UV-dependent capture of human HEK293T lysate proteins by an Ap3A photoaffinity probe

Ap3A is a dinucleotide alarmone whose cellular level rises under stress. A non-hydrolysable Ap3A analogue bearing a diazirine group and a desthiobiotin tag was incubated with HEK293T lysate. One set of samples was exposed to 365 nm UV light to crosslink the probe to proteins, and the other was kept in the dark. Both were then captured on streptavidin beads and washed under denaturing conditions, so proteins that need UV to be retained were held by a covalent crosslink rather than by loose association.

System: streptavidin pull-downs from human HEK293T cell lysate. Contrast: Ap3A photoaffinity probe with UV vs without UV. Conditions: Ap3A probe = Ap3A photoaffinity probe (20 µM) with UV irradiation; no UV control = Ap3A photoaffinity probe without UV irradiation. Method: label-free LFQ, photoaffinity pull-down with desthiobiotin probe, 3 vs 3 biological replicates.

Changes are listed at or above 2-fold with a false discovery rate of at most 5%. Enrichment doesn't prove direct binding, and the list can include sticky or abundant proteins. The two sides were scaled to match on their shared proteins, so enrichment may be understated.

Of 497 proteins tested, 53 were enriched.

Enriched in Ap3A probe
gene,accession,description,fold,consistent_replicates
GLO1,Q04760,Lactoylglutathione lyase,350-fold,3/3
CKB,P12277,Creatine kinase B-type,65-fold,3/3
ACLY,P53396,ATP-citrate synthase,63-fold,3/3
MYH9,P35579,Myosin-9,35-fold,3/3
EPRS1,P07814,Bifunctional glutamate/proline--tRNA ligase,31-fold,3/3
LDHA,P00338,L-lactate dehydrogenase A chain,31-fold,3/3
DHX9,Q08211,ATP-dependent RNA helicase A,26-fold,3/3
PRDX4,Q13162,Peroxiredoxin-4,21-fold,3/3
ECH1,Q13011,"Delta(3,5)-Delta(2,4)-dienoyl-CoA isomerase, mitochondrial",16-fold,3/3
QARS1,P47897,Glutamine--tRNA ligase,14-fold,3/3
EIF3A,Q14152,Eukaryotic translation initiation factor 3 subunit A,13-fold,3/3
PGK1,P00558,Phosphoglycerate kinase 1,12-fold,3/3
AHCY,P23526,Adenosylhomocysteinase,12-fold,3/3
VIM,P08670,Vimentin,12-fold,3/3
LARS1,Q9P2J5,"Leucine--tRNA ligase, cytoplasmic",11-fold,3/3
HNRNPK,P61978,Heterogeneous nuclear ribonucleoprotein K,11-fold,3/3
ADSL,P30566,Adenylosuccinate lyase,9.8-fold,3/3
HNRNPA2B1,P22626,Heterogeneous nuclear ribonucleoproteins A2/B1,9.6-fold,3/3
MDH2,P40926,"Malate dehydrogenase, mitochondrial",9.4-fold,3/3
HNRNPU,Q00839,Heterogeneous nuclear ribonucleoprotein U,7.5-fold,3/3
RARS1,P54136,"Arginine--tRNA ligase, cytoplasmic",7.5-fold,3/3
RPL7A,P62424,Large ribosomal subunit protein eL8,7.3-fold,3/3
IARS1,P41252,"Isoleucine--tRNA ligase, cytoplasmic",7.2-fold,3/3
SFPQ,P23246,"Splicing factor, proline- and glutamine-rich",7-fold,3/3
RPL13,P26373,Large ribosomal subunit protein eL13,6.5-fold,3/3
RPS2,P15880,Small ribosomal subunit protein uS5,6-fold,3/3
PHB2,Q99623,Prohibitin-2,5.9-fold,3/3
GALK1,P51570,Galactokinase,5.6-fold,3/3
RPS9,P46781,Small ribosomal subunit protein uS4,5.5-fold,3/3
ILF3,Q12906,Interleukin enhancer-binding factor 3,5.5-fold,3/3
RPL15,P61313,Large ribosomal subunit protein eL15,5.1-fold,3/3
LDHB,P07195,L-lactate dehydrogenase B chain,4.3-fold,3/3
NPEPPS,P55786,Puromycin-sensitive aminopeptidase,4.2-fold,3/3
CCT4,P50991,T-complex protein 1 subunit delta,3.9-fold,3/3
RPS6,P62753,Small ribosomal subunit protein eS6,3.9-fold,3/3
RPL8,P62917,Large ribosomal subunit protein uL2,3.4-fold,3/3
RPS3A,P61247,Small ribosomal subunit protein eS1,3-fold,3/3
RPS4X,P62701,"Small ribosomal subunit protein eS4, X isoform",2.6-fold,3/3

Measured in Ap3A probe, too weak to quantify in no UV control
gene,accession,protein,replicates_detected
CPOX,P36551,"Oxygen-dependent coproporphyrinogen-III oxidase, mitochondrial",3/3
NLN,Q9BYT8,"Neurolysin, mitochondrial",3/3
REXO2,Q9Y3B8,"Oligoribonuclease, mitochondrial",3/3
NIPSNAP3A,Q9UFN0,Protein NipSnap homolog 3A,3/3
AK1,P00568,Adenylate kinase isoenzyme 1,3/3
SORD,Q00796,Sorbitol dehydrogenase,3/3
HNRNPA0,Q13151,Heterogeneous nuclear ribonucleoprotein A0,3/3
DECR1,Q16698,"2,4-dienoyl-CoA reductase [(3E)-enoyl-CoA-producing], mitochondrial",3/3
NT5DC1,Q5TFE4,5'-nucleotidase domain-containing protein 1,3/3
GPHN,Q9NQX3,Gephyrin,3/3
PDXK,O00764,Pyridoxal kinase,3/3
THOP1,P52888,Thimet oligopeptidase,3/3
EMC1,Q8N766,ER membrane protein complex subunit 1,3/3
SSBP1,Q04837,"Single-stranded DNA-binding protein, mitochondrial",3/3
TM9SF2,Q99805,Transmembrane 9 superfamily member 2,3/3

Several aminoacyl-tRNA synthetases (EPRS1, QARS1, LARS1, RARS1, IARS1) depend on irradiation for capture. So do RNA-binding hnRNPs (K, A2/B1, U) and ribosomal proteins such as RPL13 and RPS9. Metabolic enzymes including GLO1, CKB, ACLY and LDHA are also UV-dependent.